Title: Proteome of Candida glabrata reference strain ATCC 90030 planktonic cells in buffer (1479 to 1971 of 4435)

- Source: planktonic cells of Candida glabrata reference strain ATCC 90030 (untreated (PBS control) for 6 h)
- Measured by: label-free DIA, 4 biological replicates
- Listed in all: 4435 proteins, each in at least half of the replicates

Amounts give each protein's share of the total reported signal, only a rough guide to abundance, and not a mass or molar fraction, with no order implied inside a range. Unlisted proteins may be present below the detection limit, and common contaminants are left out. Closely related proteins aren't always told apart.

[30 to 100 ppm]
- ACE2, Cell wall transcription factor ACE2
- ACO2, Aconitate hydratase, mitochondrial
- AIM36, Altered inheritance of mitochondria protein 36, mitochondrial
- ARG1, Argininosuccinate synthase
- ARP4, Actin-related protein 4
- ATG21, Autophagy-related protein 21
- BRE1, E3 ubiquitin-protein ligase BRE1
- BUD4, Bud site selection protein 4
- BUR1, Serine/threonine-protein kinase BUR1
- BUR2, Protein BUR2
- CAGL0A00517g, Calcium-transporting ATPase
- CAGL0A01958g, Programmed cell death protein 2 C-terminal domain-containing protein
- CAGL0A02409g, Protein PAL1
- CAGL0A02552g, Septin-type G domain-containing protein
- CAGL0A02728g, 26S proteasome complex subunit SEM1
- CAGL0A03146g, Uncharacterized protein
- CAGL0A03927g, Vps72/YL1 C-terminal domain-containing protein
- CAGL0A04257g, Uncharacterized protein
- CAGL0B00352g, KRR1 small subunit processome component
- CAGL0B00660g, ER membrane protein complex subunit 1
- CAGL0B00880g, Ribosomal RNA-processing protein 7
- CAGL0B01375g, RNA polymerase-associated protein CTR9
- CAGL0B01815g, Ribosomal protein
- CAGL0B01925g, non-specific serine/threonine protein kinase
- CAGL0B02189g, Importin N-terminal domain-containing protein
- CAGL0B02519g, NADH-cytochrome b5 reductase
- CAGL0B03179g, Nucleolar protein Dnt1-like N-terminal domain-containing protein
- CAGL0B03245g, Translocon Sec61/SecY plug domain-containing protein
- CAGL0B03267g, 54S ribosomal protein L27, mitochondrial
- CAGL0B03971g, DUF3533 domain-containing protein
- CAGL0B04015g, choline-phosphate cytidylyltransferase
- CAGL0B04367g, Uncharacterized protein
- CAGL0B04697g, Protein RER1
- CAGL0C00737g, U3 small nucleolar RNA-associated protein 13 C-terminal domain-containing protein
- CAGL0C01331g, protein-histidine N-methyltransferase
- CAGL0C01419g, RRM domain-containing protein
- CAGL0C01485g, PHD-type domain-containing protein
- CAGL0C01881g, Protein BOI2
- CAGL0C02541g, Bromodomain-containing factor 1
- CAGL0C02739g, Protein FUN14
- CAGL0C04257g, Hexaprenyl pyrophosphate synthase, mitochondrial
- CAGL0C04499g, PPM-type phosphatase domain-containing protein
- CAGL0C04543g, NADP-dependent oxidoreductase domain-containing protein
- CAGL0D00462g, GATA-type domain-containing protein
- CAGL0D00814g, SUMO-conjugating enzyme UBC9
- CAGL0D01672g, Exocyst complex component Sec8
- CAGL0D01980g, AB hydrolase-1 domain-containing protein
- CAGL0D02024g, Large ribosomal subunit protein mL60
- CAGL0D02150g, Small nuclear ribonucleoprotein G
- CAGL0D02266g, Uncharacterized protein
- CAGL0D02398g, Acyl-protein thioesterase 1
- CAGL0D02838g, AAA+ ATPase domain-containing protein
- CAGL0D03036g, Amino acid transporter transmembrane domain-containing protein
- CAGL0D03454g, Ribosome-interacting GTPase 2
- CAGL0D03542g, threonine--tRNA ligase
- CAGL0D03740g, Uncharacterized protein
- CAGL0D04312g, Upf1 domain-containing protein
- CAGL0D04884g, Uncharacterized protein
- CAGL0D05544g, Pumilio homology domain family member 3
- CAGL0D06006g, DNA repair protein RAD7
- CAGL0D06622g, GIT Spa2 homology (SHD) domain-containing protein
- CAGL0E00407g, Protein OCA4
- CAGL0E00451g, General negative regulator of transcription subunit 1
- CAGL0E00495g, Uncharacterized protein
- CAGL0E00517g, C2H2-type domain-containing protein
- CAGL0E01199g, ENTH domain-containing protein
- CAGL0E03069g, Uncharacterized protein
- CAGL0E04444g, N-acetyltransferase domain-containing protein
- CAGL0E05214g, NADP-dependent oxidoreductase domain-containing protein
- CAGL0E05500g, DNA-directed RNA polymerase subunit
- CAGL0E05918g, PHO85 cyclin-8
- CAGL0E06072g, Uncharacterized protein
- CAGL0F00297g, Glycosyltransferase HOC1
- CAGL0F00583g, PDZ GRASP-type domain-containing protein
- CAGL0F00671g, Myosin-2
- CAGL0F01111g, Uncharacterized protein
- CAGL0F01155g, Structural maintenance of chromosomes protein 5
- CAGL0F02079g, Structural maintenance of chromosomes protein
- CAGL0F02673g, DNA-directed RNA polymerase subunit
- CAGL0F02695g, Large ribosomal subunit protein uL23m
- CAGL0F02761g, Phosphoribosylglycinamide formyltransferase
- CAGL0F03421g, Protein Zds1 C-terminal domain-containing protein
- CAGL0F03531g, mRNA export factor MEX67
- CAGL0F03729g, DnaJ-related protein SCJ1
- CAGL0F04323g, DNA polymerase alpha subunit B
- CAGL0F04785g, Uncharacterized protein
- CAGL0F04829g, SH3 domain-containing protein
- CAGL0F04939g, DNA replication licensing factor MCM5
- CAGL0F05115g, Cell membrane protein
- CAGL0F05159g, Vps72/YL1 C-terminal domain-containing protein
- CAGL0F05907g, Actin-like protein ARP9
- CAGL0F06693g, Mitochondrial import inner membrane translocase subunit
- CAGL0F07117g, Uncharacterized protein
- CAGL0F07139g, RNA helicase
- CAGL0F07315g, 5'-AMP-activated protein kinase subunit gamma
- CAGL0F08393g, Clathrin/coatomer adaptor adaptin-like N-terminal domain-containing protein
- CAGL0F08503g, GTP cyclohydrolase 1
- CAGL0F08635g, Cullin family profile domain-containing protein
- CAGL0F08679g, Transcription initiation factor IIF subunit beta
- CAGL0F08965g, Aldehyde dehydrogenase domain-containing protein
- CAGL0F09075g, Serine/threonine-protein kinase SCH9
- CAGL0G00352g, Cytidyltransferase-like domain-containing protein
- CAGL0G00440g, serine C-palmitoyltransferase
- CAGL0G01144g, Importin-95
- CAGL0G01430g, Leucine aminopeptidase 2
- CAGL0G01628g, Uncharacterized protein
- CAGL0G01925g, Uncharacterized protein
- CAGL0G02255g, Elongation factor 1 alpha-like protein
- CAGL0G03729g, Nuclear division defective protein 1
- CAGL0G04103g, AP complex subunit beta
- CAGL0G04807g, t-SNARE coiled-coil homology domain-containing protein
- CAGL0G04961g, Glutaredoxin domain-containing protein
- CAGL0G05115g, LSM complex subunit LSm2
- CAGL0G05379g, Glycolytic genes transcriptional activator GCR2
- CAGL0G05742g, RRM domain-containing protein
- CAGL0G05764g, Uncharacterized protein
- CAGL0G06006g, Uncharacterized protein
- CAGL0G06358g, V-SNARE coiled-coil homology domain-containing protein
- CAGL0G06402g, Electron transfer flavoprotein-ubiquinone oxidoreductase
- CAGL0G07403g, Inner nuclear membrane protein SRC1
- CAGL0G07469g, J domain-containing protein
- CAGL0G08558g, GTP-binding protein RHO3
- CAGL0G09020g, cAMP-dependent protein kinase
- CAGL0G09537g, Uncharacterized protein
- CAGL0G09669g, Translation initiation factor eIF2B subunit beta
- CAGL0H00308g, PWWP domain-containing protein
- CAGL0H00737g, GTPase-activating protein GYP5
- CAGL0H00781g, Uncharacterized protein
- CAGL0H01221g, CID domain-containing protein
- CAGL0H01881g, Thymidylate kinase
- CAGL0H02343g, Histone deacetylase complex subunit SAP30 Sin3 binding domain-containing protein
- CAGL0H02497g, Uncharacterized protein
- CAGL0H02673g, Ribosome biogenesis protein UTP30
- CAGL0H02783g, Nucleolar protein Dnt1-like N-terminal domain-containing protein
- CAGL0H02805g, Structural maintenance of chromosomes protein
- CAGL0H02937g, U3 small nucleolar RNA-associated protein 18
- CAGL0H03289g, MINDY deubiquitinase domain-containing protein
- CAGL0H05093g, Elongator complex protein 1
- CAGL0H06281g, Protein phosphatase PP2A regulatory subunit A
- CAGL0H06457g, A-factor-processing enzyme
- CAGL0H06677g, Sugar utilization regulatory protein IMP2
- CAGL0H06809g, Vacuolar protein sorting-associated protein 51
- CAGL0H06897g, Transcription initiation factor TFIID subunit 13
- CAGL0H06919g, Endoplasmic oxidoreductin-1
- CAGL0H06985g, U3 small nucleolar RNA-associated protein 14
- CAGL0H07023g, ATP synthase F(0) complex subunit e, mitochondrial
- CAGL0H07205g, Uncharacterized protein
- CAGL0H07557g, C2H2-type domain-containing protein
- CAGL0H07777g, Importin N-terminal domain-containing protein
- CAGL0H07931g, THUMP domain-containing protein
- CAGL0H08349g, VLRF1 domain-containing protein
- CAGL0H08371g, Uroporphyrinogen decarboxylase
- CAGL0H08778g, PUM-HD domain-containing protein
- CAGL0H09086g, RRM domain-containing protein
- CAGL0H09328g, Complex III subunit 9
- CAGL0H09636g, 4-hydroxy-4-methyl-2-oxoglutarate aldolase
- CAGL0H09724g, CP-type G domain-containing protein
- CAGL0H10406g, tRNA/rRNA methyltransferase SpoU type domain-containing protein
- CAGL0H10472g, Transcription factor Iwr1 domain-containing protein
- CAGL0H10582g, Ubiquitin carboxyl-terminal hydrolase
- CAGL0I00638g, NAD-dependent epimerase/dehydratase domain-containing protein
- CAGL0I00704g, Ribophorin II C-terminal domain-containing protein
- CAGL0I01232g, GOLD domain-containing protein
- CAGL0I01826g, U3 small nucleolar ribonucleoprotein protein IMP3
- CAGL0I02398g, 60S ribosomal export protein NMD3
- CAGL0I02706g, Large ribosomal subunit protein uL30m
- CAGL0I02926g, PUM-HD domain-containing protein
- CAGL0I03542g, DNA damage-binding protein CMR1
- CAGL0I03630g, DNA-directed RNA polymerase III subunit RPC4
- CAGL0I03674g, PCI domain-containing protein
- CAGL0I03740g, 2-dehydropantoate 2-reductase
- CAGL0I04268g, Protein YIP
- CAGL0I04290g, Threonylcarbamoyl-AMP synthase
- CAGL0I04554g, Glutaredoxin domain-containing protein
- CAGL0I05258g, Chromatin structure-remodeling complex protein RSC8
- CAGL0I06688g, TATA-box-binding protein
- CAGL0I06963g, NGG1-interacting factor 3
- CAGL0I07513g, non-specific serine/threonine protein kinase
- CAGL0I08107g, Protein NBA1
- CAGL0I08217g, CAAX prenyl protease
- CAGL0I08481g, 37S ribosomal protein MRP2, mitochondrial
- CAGL0I09350g, C2H2-type domain-containing protein
- CAGL0J01067g, Geranylgeranyl transferase type-2 subunit alpha
- CAGL0J01155g, Protein CMS1
- CAGL0J01485g, OTU domain-containing protein
- CAGL0J03102g, General negative regulator of transcription subunit 4
- CAGL0J03300g, Aminopeptidase P N-terminal domain-containing protein
- CAGL0J03344g, U three protein 7
- CAGL0J03718g, TRUD domain-containing protein
- CAGL0J03894g, Dihydrofolate reductase
- CAGL0J04026g, HMG2-induced ER-remodeling protein 1
- CAGL0J04334g, Ribonucleases P/MRP subunit Pop8-like domain-containing protein
- CAGL0J04400g, Transcription factor CBF/NF-Y/archaeal histone domain-containing protein
- CAGL0J04444g, DNA replication licensing factor MCM2
- CAGL0J04598g, dihydroorotase
- CAGL0J05478g, Small ribosomal subunit protein uS13m
- CAGL0J05698g, DNA-directed RNA polymerase III subunit
- CAGL0J05720g, Processing of GAS1 and ALP protein 2
- CAGL0J05852g, Oxidoreductase
- CAGL0J06094g, Ribosome assembly protein 1
- CAGL0J06204g, oxaloacetate tautomerase
- CAGL0J06314g, D-2-hydroxyglutarate dehydrogenase, mitochondrial
- CAGL0J06424g, DNA replication licensing factor MCM6
- CAGL0J06974g, Histone deacetylase domain-containing protein
- CAGL0J07260g, Rab proteins geranylgeranyltransferase component A
- CAGL0J07722g, Vacuolar protein sorting-associated protein 75
- CAGL0J07766g, DNA-directed RNA polymerase I subunit RPA49
- CAGL0J07810g, Protein NRD1
- CAGL0J07832g, Large ribosomal subunit protein mL46
- CAGL0J08228g, GDP/GTP exchange factor Sec2 N-terminal domain-containing protein
- CAGL0J08800g, Purine nucleoside phosphorylase
- CAGL0J11154g, RRM domain-containing protein
- CAGL0J11814g, HIT-type domain-containing protein
- CAGL0K00275g, Protein DOA1
- CAGL0K00935g, Rhodanese domain-containing protein
- CAGL0K02431g, DNA replication licensing factor MCM4
- CAGL0K02541g, ribose-phosphate diphosphokinase
- CAGL0K03245g, Mmc1 C-terminal domain-containing protein
- CAGL0K03729g, Nuclear cap-binding protein complex subunit 1
- CAGL0K03861g, Histone-binding protein RBBP4-like N-terminal domain-containing protein
- CAGL0K03949g, CTLH domain-containing protein
- CAGL0K04807g, Vacuolar import and degradation protein 27
- CAGL0K05093g, AAA+ ATPase domain-containing protein
- CAGL0K05555g, Bud site selection protein 21
- CAGL0K05665g, Trans-sulfuration enzyme
- CAGL0K05687g, NADH:flavin oxidoreductase/NADH oxidase N-terminal domain-containing protein
- CAGL0K06435g, DUF3020 domain-containing protein
- CAGL0K06479g, non-specific serine/threonine protein kinase
- CAGL0K07392g, Zinc/cadmium resistance protein
- CAGL0K07700g, DUF3835 domain-containing protein
- CAGL0K07964g, Transcription initiation factor IIB
- CAGL0K07986g, Signal recognition particle 54 kDa protein
- CAGL0K08360g, tRNA (uracil(54)-C(5))-methyltransferase
- CAGL0K08888g, Translation initiation factor eIF2B subunit gamma
- CAGL0K09240g, Uncharacterized protein
- CAGL0K09284g, Small-subunit processome Utp12 domain-containing protein
- CAGL0K10362g, Mitochondrial ornithine transporter 1
- CAGL0K10472g, ABC transporter domain-containing protein
- CAGL0K10626g, Glycogen [starch] synthase
- CAGL0K11374g, CID domain-containing protein
- CAGL0K11814g, Nitrogen regulatory protein areA GATA-like domain-containing protein
- CAGL0K12188g, Anaphase-promoting complex subunit 4-like WD40 domain-containing protein
- CAGL0K12232g, Chorismate mutase
- CAGL0K12738g, Iron transport multicopper oxidase FET5
- CAGL0K12782g, Ubiquitin thioesterase OTU
- CAGL0K12958g, Enoyl reductase (ER) domain-containing protein
- CAGL0L00825g, Arf-GAP domain-containing protein
- CAGL0L01397g, DNA replication licensing factor MCM3
- CAGL0L01419g, Manganese-transporting ATPase 1
- CAGL0L01881g, Membrane protein PTM1
- CAGL0L01969g, GS1
- CAGL0L02035g, Malic enzyme
- CAGL0L02585g, Myb-like DNA-binding protein BAS1
- CAGL0L02849g, DNA-directed RNA polymerase subunit beta
- CAGL0L03025g, DNA-directed RNA polymerase III subunit RPC5
- CAGL0L04224g, Large ribosomal subunit protein uL13m
- CAGL0L04422g, Nudix hydrolase domain-containing protein
- CAGL0L04444g, Golgi to ER traffic protein 4
- CAGL0L04642g, Lysophospholipid acyltransferase
- CAGL0L04708g, LYC1 C-terminal domain-containing protein
- CAGL0L05082g, Uncharacterized protein
- CAGL0L05104g, Kinesin motor domain-containing protein
- CAGL0L05170g, Ribosomal RNA-processing protein 14
- CAGL0L05852g, Nucleoporin NUP49/NSP49
- CAGL0L06534g, KNR4/SMI1 homolog
- CAGL0L07172g, Dolichyl-phosphate-mannose--protein mannosyltransferase
- CAGL0L07216g, Dolichyl-phosphate-mannose--protein mannosyltransferase
- CAGL0L07832g, WKF domain-containing protein
- CAGL0L08712g, YPL014W
- CAGL0L08998g, Pseudouridine synthase I TruA alpha/beta domain-containing protein
- CAGL0L09130g, Nuclear pore protein
- CAGL0L10208g, Flavoprotein domain-containing protein
- CAGL0L10472g, PX domain-containing protein
- CAGL0L10516g, Ribosome production factor 2 homolog
- CAGL0L10538g, 2-dehydropantoate 2-reductase
- CAGL0L11132g, Damage-regulated import facilitator 1
- CAGL0L11594g, Serine/threonine-protein kinase RIO1
- CAGL0L11814g, Phospholipid-transporting ATPase
- CAGL0L12012g, Methyltransferase domain-containing protein
- CAGL0L12452g, Ketopantoate reductase C-terminal domain-containing protein
- CAGL0L12672g, RRM domain-containing protein
- CAGL0M00462g, TATA element modulatory factor 1 TATA binding domain-containing protein
- CAGL0M00660g, V-type proton ATPase subunit
- CAGL0M01936g, Vacuolar membrane protease
- CAGL0M02563g, Transcriptional regulatory protein UME1
- CAGL0M02673g, Cytochrome c oxidase assembly protein COX11, mitochondrial
- CAGL0M02981g, phosphopentomutase
- CAGL0M03575g, AAA+ ATPase domain-containing protein
- CAGL0M03707g, Protein MON2
- CAGL0M03905g, Kri1-like C-terminal domain-containing protein
- CAGL0M04279g, Small-subunit processome Utp12 domain-containing protein
- CAGL0M04521g, Diphthine--ammonia ligase
- CAGL0M04631g, Small nuclear ribonucleoprotein Sm D3
- CAGL0M05335g, TFIID subunit TAF5 NTD2 domain-containing protein
- CAGL0M05357g, Bud emergence protein 1
- CAGL0M05863g, Transcription initiation factor IIE subunit beta
- CAGL0M06633g, Altered inheritance of mitochondria protein 19, mitochondrial
- CAGL0M06721g, DNA/pantothenate metabolism flavoprotein C-terminal domain-containing protein
- CAGL0M06853g, Bacterial surface antigen (D15) domain-containing protein
- CAGL0M07007g, PI31 proteasome regulator C-terminal domain-containing protein
- CAGL0M07205g, Uncharacterized protein
- CAGL0M07271g, Monothiol glutaredoxin-5, mitochondrial
- CAGL0M07898g, TOG domain-containing protein
- CAGL0M08338g, Large ribosomal subunit protein uL14m
- CAGL0M08404g, cAMP-dependent protein kinase
- CAGL0M09273g, Uncharacterized protein
- CAGL0M09603g, Small ribosomal subunit protein uS8m
- CAGL0M09889g, Uncharacterized protein
- CAGL0M10065g, PITH domain-containing protein
- CAGL0M10329g, Small ribosomal subunit protein bS6m
- CAGL0M10505g, HMG box domain-containing protein
- CAGL0M10571g, O-acyltransferase
- CAGL0M10659g, Uncharacterized protein
- CAGL0M11550g, Cell division control protein 45
- CAGL0M12793g, Uncharacterized protein
- CAGL0M13255g, Endoplasmic reticulum transmembrane protein
- CAGL0M13915g, Methyltransferase
- CBK1, Serine/threonine-protein kinase CBK1
- CBP4, Assembly factor CBP4
- CDC34, UBC core domain-containing protein
- CET1, mRNA-capping enzyme subunit beta
- CIA1, Probable cytosolic iron-sulfur protein assembly protein 1
- CKB2, Casein kinase II subunit beta
- CNA1, Serine/threonine-protein phosphatase
- COQ5, 2-methoxy-6-polyprenyl-1,4-benzoquinol methylase, mitochondrial
- CRZ1, C2H2-type domain-containing protein
- CSE2, Mediator of RNA polymerase II transcription subunit 9
- DBP1, ATP-dependent RNA helicase DBP1
- DEP1, Transcriptional regulatory protein DEP1
- DPB4, DNA polymerase epsilon subunit D
- DUS3, tRNA-dihydrouridine(47) synthase [NAD(P)(+)]
- EDC1, Enhancer of mRNA-decapping protein 1
- ERB1, Ribosome biogenesis protein ERB1
- ERG7, Terpene cyclase/mutase family member
- FEN1, Flap endonuclease 1
- FKS2, 1,3-beta-glucan synthase
- GAL11, Mediator of RNA polymerase II transcription subunit 15
- GSH2, Glutathione synthetase
- GTF1, Glutamyl-tRNA(Gln) amidotransferase subunit F, mitochondrial
- HAL9, Zn(2)-C6 fungal-type domain-containing protein
- HAT1, Histone acetyltransferase type B catalytic subunit
- HEM15, Ferrochelatase
- HOG1, Mitogen-activated protein kinase HOG1
- HUB1, Ubiquitin-like modifier HUB1
- INN1, C2 domain-containing protein
- ISU1, Iron sulfur cluster assembly protein 1, mitochondrial
- KRE5, Killer toxin-resistance protein 5
- LOC1, 60S ribosomal subunit assembly/export protein LOC1
- LSM6, U6 snRNA-associated Sm-like protein LSm6
- MAK5, ATP-dependent RNA helicase MAK5
- MDE1, Methylthioribulose-1-phosphate dehydratase
- MED2, Mediator of RNA polymerase II transcription subunit 2
- MED6, Mediator of RNA polymerase II transcription subunit 6
- MET22, 3'(2'),5'-bisphosphate nucleotidase
- MET7, Folylpolyglutamate synthase
- MNN2, Alpha-1,2-mannosyltransferase MNN2
- MRD1, Multiple RNA-binding domain-containing protein 1
- MRPL4, Large ribosomal subunit protein uL29m
- MSC6, Meiotic sister-chromatid recombination protein 6, mitochondrial
- NAS6, Uncharacterized protein
- NOG1, Nucleolar GTP-binding protein 1
- NUF2, Probable kinetochore protein NUF2
- NUT2, Mediator of RNA polymerase II transcription subunit 10
- OCT1, Mitochondrial intermediate peptidase
- PBN1, Protein PBN1
- PDR1, Transcription factor PDR1
- PDR16, SEC14 homolog 3
- PGD1, Mediator of RNA polymerase II transcription subunit 3
- PHM1, SPX domain-containing protein
- PHM8, Suppressor of disruption of TFIIS
- PHO2, Homeobox domain-containing protein
- PHO8, Alkaline phosphatase
- PHO85, Negative regulator of the PHO system
- PHO86, Inorganic phosphate transporter PHO86
- PMU1, Phosphomutase PMU1
- POG1, Transcriptional activator POG1
- PPN1, Endopolyphosphatase
- PRS5, ribose-phosphate diphosphokinase
- PSD1, Phosphatidylserine decarboxylase proenzyme 1, mitochondrial
- PUS1, tRNA pseudouridine synthase 1
- RAD50, DNA repair protein RAD50
- RAP1, DNA-binding protein RAP1
- RBK1, Ribokinase
- RHR2, glycerol-1-phosphatase
- RIB1, GTP cyclohydrolase II
- RIX1, Pre-rRNA-processing protein RIX1
- RLP7, Ribosome biogenesis protein RLP7
- ROX3, Mediator of RNA polymerase II transcription subunit 19
- RPB2, DNA-directed RNA polymerase II subunit RPB2
- RPL9A, L8
- RPM2, Uncharacterized protein
- RRI1, COP9 signalosome complex subunit 5
- RSE1, Pre-mRNA-splicing factor RSE1
- RTF1, Plus3 domain-containing protein
- RTG3, BHLH domain-containing protein
- SEC12, Guanine nucleotide-exchange factor SEC12
- SEC16, COPII coat assembly protein SEC16
- SEC231, Protein transport protein SEC23-1
- SEC9, Protein transport protein SEC9
- SEY1, Protein SEY1
- SFH5, Phosphatidylinositol transfer protein SFH5
- SHE3, SWI5-dependent HO expression protein 3
- SIN4, Mediator of RNA polymerase II transcription subunit 16
- SIP5, Protein SIP5
- SKO1, BZIP domain-containing protein
- SNF1, Carbon catabolite-derepressing protein kinase
- SPC24, Probable kinetochore protein SPC24
- SPC25, Probable kinetochore protein SPC25
- SPE2, adenosylmethionine decarboxylase
- SPP2, Pre-mRNA-splicing factor SPP2
- SSN2, Mediator of RNA polymerase II transcription subunit 13
- SSU72, RNA polymerase II subunit A C-terminal domain phosphatase SSU72
- STE20, Serine/threonine-protein kinase STE20
- STH1, Nuclear protein STH1/NPS1
- SUM1, SUM1
- SUR2, Fatty acid hydroxylase domain-containing protein
- SWI4, HTH APSES-type domain-containing protein
- SWI6, Uncharacterized protein
- TAH18, NADPH-dependent diflavin oxidoreductase 1
- TFB3, RNA polymerase II transcription factor B subunit 3
- TFB5, General transcription and DNA repair factor IIH subunit TFB5
- TIM13, Mitochondrial import inner membrane translocase subunit TIM13
- TIM21, Mitochondrial import inner membrane translocase subunit TIM21
- TMN2, Transmembrane 9 superfamily member
- TRM10, tRNA (guanine(9)-N1)-methyltransferase
- TRM44, tRNA (uracil-O(2)-)-methyltransferase
- TRM6, tRNA (adenine(58)-N(1))-methyltransferase non-catalytic subunit TRM6
- VMA13, V-type proton ATPase subunit H
- VPS10, Vacuolar protein sorting/targeting protein 10
- VPS27, Vacuolar protein sorting-associated protein 27
- YAP7, BZIP domain-containing protein
- YCF1, Metal resistance protein YCF1
- YIM1, Protein YIM1
- YME2, Mitochondrial escape protein 2
- YPK2, non-specific serine/threonine protein kinase
- YTM1, Ribosome biogenesis protein YTM1
- ZCF11, Zn(2)-C6 fungal-type domain-containing protein

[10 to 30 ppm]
- CAGL0A01023g, Nicotinamide-nucleotide adenylyltransferase
- CAGL0A02508g, Vacuolar amino acid transporter YPQ2
- CAGL0A02695g, Transcription factor tau 91 kDa subunit
- CAGL0A03212g, Ammonia transport outward protein 3
- CAGL0D01144g, Cytochrome B pre-mRNA-processing protein 6
- CAGL0D05874g, U3 small nucleolar ribonucleoprotein protein MPP10
- CAGL0E00539g, Monopolin complex subunit CSM1
- CAGL0E00649g, PPM-type phosphatase domain-containing protein
- CAGL0E06380g, ATP-dependent (S)-NAD(P)H-hydrate dehydratase
- CAGL0F05027g, Prokaryotic-type class I peptide chain release factors domain-containing protein
- CAGL0F08481g, PhoD-like phosphatase domain-containing protein
- CAGL0F09163g, Mitochondrial membrane protein FMP10
- CAGL0G01782g, Pre-rRNA-processing protein FHL1
- CAGL0G07667g, SCP domain-containing protein
- CAGL0G08822g, Cell morphogenesis protein PAG1
- CAGL0H03069g, Peptidase S59 domain-containing protein
- CAGL0H05225g, N-acetylglucosamine-induced protein 1
- CAGL0H05907g, Aminoacyl-transfer RNA synthetases class-II family profile domain-containing protein
- CAGL0H06743g, Cytochrome c oxidase assembly factor 1
- CAGL0H09020g, Imitation switch two complex protein 1
- CAGL0I05566g, Mitochondrial import inner membrane translocase subunit TIM23
- CAGL0I05588g, tRNA-dihydrouridine synthase
- CAGL0I06875g, RNA polymerase II subunit B1 CTD phosphatase RPAP2 homolog
- CAGL0I07073g, Anaphase-promoting complex subunit 4-like WD40 domain-containing protein
- CAGL0I07865g, Phosphate metabolism protein 7
- CAGL0I07969g, ATP synthase subunit K, mitochondrial
- CAGL0J04092g, Transmembrane protein
- CAGL0K03707g, Uncharacterized protein
- CAGL0K05709g, non-specific serine/threonine protein kinase
- CAGL0K05775g, Succinate dehydrogenase assembly factor 3, mitochondrial
- CAGL0K06655g, RRM domain-containing protein
- CAGL0K09042g, Translation machinery-associated protein 16
- CAGL0K12804g, C2H2-type domain-containing protein
- CAGL0K12914g, L-type lectin-like domain-containing protein
- CAGL0L00341g, rRNA-processing protein EBP2
- CAGL0L00803g, CBM21 domain-containing protein
- CAGL0L07106g, Protein farnesyltransferase subunit beta
- CAGL0L11946g, U5 small nuclear ribonucleoprotein 200 kDa helicase
- CAGL0L13244g, L-type lectin-like domain-containing protein
- CAGL0M09361g, Protein kinase C-like 1
- CAGL0M09559g, Condensin complex subunit 2
- DDI1, DNA damage-inducible protein 1
- DPH4, Diphthamide biosynthesis protein 4
- FPR4, FK506-binding protein 4
- FYV7, rRNA-processing protein FYV7
- GON7, EKC/KEOPS complex subunit GON7
- HIS6, 1-(5-phosphoribosyl)-5-[(5-phosphoribosylamino)methylideneamino] imidazole-4-carboxamide isomerase
- INP53, phosphoinositide 5-phosphatase
- NOP12, Nucleolar protein 12
- NOP16, Nucleolar protein 16
- NST1, Stress response protein NST1
- PMT2, Dolichyl-phosphate-mannose--protein mannosyltransferase
- PRS2, ribose-phosphate diphosphokinase
- RMT2, Protein arginine N-methyltransferase 2
- TRM8, tRNA (guanine-N(7)-)-methyltransferase
- YAK1, Protein kinase domain-containing protein